Bacillus subtilis sigB, RNA polymerase sigma-B factor [P06574]

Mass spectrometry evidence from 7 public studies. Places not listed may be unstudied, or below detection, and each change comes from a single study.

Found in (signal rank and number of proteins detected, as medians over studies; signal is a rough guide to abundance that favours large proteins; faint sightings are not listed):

- pellicle biofilm	rank 720 of 2500 (1 study)
- cultured cells	rank 820 of 1700 (6 studies, 630 to 960)

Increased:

- 75 g/L surfactin (10 min) vs untreated, in Bacillus subtilis strain 168 (KM0) cells grown in mineral salt medium: 1.6x (n=3)
- 3% ethanol (60 min) vs untreated, in Bacillus subtilis PY79 wild-type cells: 2.8x (n=3)
- 3% ethanol (60 min) vs untreated, in stressosome deletion strain, in Bacillus subtilis PY79 cells with clean deletion of rsbRA-rsbS and all other stressosome components: 1.9x (n=3)
- 3% ethanol (60 min) vs untreated, in rsbRA/rsbS stop-codon strain, in Bacillus subtilis PY79 cells with stop codons in rsbRA and rsbS and deletion of other stressosome components: 6.6x (n=3)
- 15 min at 54 °C vs before heat shock, wild type, in Bacillus subtilis cultures grown in LB medium at 37 °C: 3.6x (n=3)
- 30 min at 54 °C vs before heat shock, wild type, in Bacillus subtilis cultures grown in LB medium at 37 °C: 3.4x (n=3)
- 60 min at 54 °C vs before heat shock, wild type, in Bacillus subtilis cultures grown in LB medium at 37 °C: 2.4x (n=3)
- 15 min at 54 °C vs before heat shock, ymcA deletion, in Bacillus subtilis cultures grown in LB medium at 37 °C: 4.8x (n=3); this study has 2 more such comparisons
- transition phase vs late exponential phase, wild type, in Bacillus subtilis 168 cells grown in LB: 1.6x (n=4)
- transition phase vs late exponential phase, ymcA deletion, in Bacillus subtilis 168 cells grown in LB: 3.3x (n=4)
- transition phase vs late exponential phase, (p)ppGpp0 mutant, in Bacillus subtilis 168 cells grown in LB: 4.7x (n=4)
- transition phase vs late exponential phase, (p)ppGpp0 ymcA double mutant, in Bacillus subtilis 168 cells grown in LB: 6.1x (n=4)

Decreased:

- stressosome component deletion vs wild type, untreated, in Bacillus subtilis PY79 cells with clean deletion of rsbRA-rsbS and all other stressosome components vs Bacillus subtilis PY79 wild-type cells: 1.5x (n=3)
- ymcA deletion vs (p)ppGpp0 parent, late exponential phase, in Bacillus subtilis 168 cells grown in LB: 2x (n=4)
- 20 h vs 8 h of biofilm growth, in pellicle biofilm of Bacillus subtilis NCIB 3610: 2.5x (n=3)
- 32 h vs 8 h of biofilm growth, in pellicle biofilm of Bacillus subtilis NCIB 3610: 2.6x (n=3)